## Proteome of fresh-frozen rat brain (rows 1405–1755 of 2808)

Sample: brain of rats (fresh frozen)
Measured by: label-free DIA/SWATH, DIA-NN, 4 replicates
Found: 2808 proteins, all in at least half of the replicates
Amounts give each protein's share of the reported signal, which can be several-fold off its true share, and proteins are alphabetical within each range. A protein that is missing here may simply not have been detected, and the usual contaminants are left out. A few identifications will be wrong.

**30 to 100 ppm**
Aars2
Aarsd1
Abcd3
Abhd12
Ablim2
Acaa1a
Acaca
Acadm
Acsl1
Adam10
Adap2
Adgrl3
Adprh
Adrm1
Agap2
Agpat4
Akt3
Anks1b
Anp32b
Apoa4
Arcn1
Arl2
Asns
Atg3
Aurkb
Brsk1
Bzw1
Camkk1
Cast
Cdc42ep2
Cdv3
Celf2
Cnbp
Copb1
Copb2
Cpt1a
Csad
Ctnnd2
Czib
Ddc
Dlg3
Dnah5
Dnajb11
Dnajc17
Dpp10
Ehd1
Ehhadh
Eif3b
Eif4e
Emb
Emc8
Epha7
Ero1a
Etf1
Evl
Fam136a
Fbl
Fhl2
Fkbp8
Fnbp1
Fubp1
Gabrg2
Gdpd1
Gnal
Gpt
Grk2
Grm3
Gstm2
Hdgf
Hdlbp
Hexb
Hint3
Hsd17b8
Igsf21
Ilf3
Impdh2
Isca1
Itsn1
Kcna4
Kng1
Lcmt1
Llgl1
Luzp1
Lypla1
Lzic
Mapk8/Mapk10
Mapk9
Mbnl2
Mccc2
Mob4
Mras
Nae1
Nampt
Nceh1
Ncln
Ndel1
Ngef
Nln
Nol3
Nova1
Nt5c3b
Ntrk3
Nudt21
Numbl
Oga
Pcbd1
Pclo
Pdia4
Pdp1
Pi4k2a
Picalm
Pkia
Plcl1
Pmpca
Ppfia3
Ppm1b
Ppm1h
Ppp1r9a
Ppp4r1
Prkag1
Prph
Prune1
Psip1
Psmf1
Pspc1
Ptpn5
Q5U2Q3 Ester hydrolase C11orf54 homolog
Qars1
Rab12
Rab31
Rab3b
Rab8b
Raf1
Rbmxl1
Ripor2
Rmdn3
Rock2
Rpl28
Rps24
Rraga
Ruvbl1
Scn1a/Scn2a/Scn3a
Scn2a
Serbp1
Serpine2
Sgtb
Sh3gl3
Shank3
Shroom2
Slc14a1
Slc25a20
Slc25a46
Slc6a9
Slc9a1
Snx5
Sort1
Ssb
Ssbp1
Ssr4
Stam2
Stx4
Timm44
Timm8b
Tmed10
Tmem109
Tpp1
Trpv4
Tsg101
Uba3
Ube2z
Ubl4a
Ubr4
Usp7
Vps45
Wdr81
Wnk1
Xpo1

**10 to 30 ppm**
Abhd10
Acads
Acadsb
Acsl3
Adhfe1
Akr1b7
Alad
Aldh1a1
Apmap
Apoc1
Apoh
Arf4/Arf5
Arfgef1/Arfgef2
Arhgap44
Arhgef2
Arl1
Armt1
Asap1
B2m
Bag5
Bckdhb
Brsk2
Btbd8
Cacnb4
Camsap2
Cavin1
Ccdc22
Ccdc65
Cdc42ep1
Chmp3
Cirbp
Clstn1
Cntfr
Copg2
Coq5
Coq9
Coro7
Cpt2
Crip1
Csdc2
Cyb5b
Cyld
Dnajb6
Dnal1
Dnph1
Dpy30
Eif3d
Eif3e
Eif3h
Eipr1
Elp1
Enpp5
Entpd2
Ephx2
Esyt1
Exoc8
Farp1
Farsa
Fbxl16
Fbxo7
Fhit
Fxn
Gaa
Gabrb2
Galm
Gamt
Gipc1
Gria2
Gsta6
Gstk1
Hexa
Hmga1
Hrg
Hsd17b11
Hsdl1
Hspa1a/Hspa1b
Ilf2
Itgb1
Itpr3
Kif3c
Kif5c
Krt8
Kyat1
Lamp2
Lamtor1
Lima1
Lman1
Lrpap1
Lrrc7
Man2a1
Marcksl1
Mcts1
Mesd
Mri1
Msrb2
Myg1
Naxd
Nexn
Nmt1
Nsdhl
Ntrk2
Oscp1
Oxct2a
Pdk1
Pdpk1
Pecr
Pef1
Pex19
Pir
Plaa
Plcg1
Plxna3
Pmch
Pmpcb
Ppif
Ppp1r2
Preb
Prkra
Psme2
Ptbp2
Ptp4a2/Ptp4a1
Ptprf
Puf60
Pycr2
Q6MG12 Uncharacterized protein C6orf136 homolog
Rab27b
Rabggtb
Ralb
Rapgef2
Rasgrf1
Rims1
Rps15
Rps6ka1
S1pr1
Sae1
Sarnp
Sbds
Scly
Sdc4
Serpina6
Shfl
Slc12a9
Slc13a2
Slc15a2
Slc22a23
Snrnp200
Snu13
Src
Srsf5
Stk24
Suox
Tars2
Tcea1
Them6
Tjp1
Tm9sf4
Tmem33
Tpr
Tra2b
Trappc1
Trappc4
Txn2
Txndc9
Ube2i
Ublcp1
Ufd1
Uggt1
Uqcc2
Vamp7
Vcpip1
Vps25
Vps52
Wdr77
Zc3h15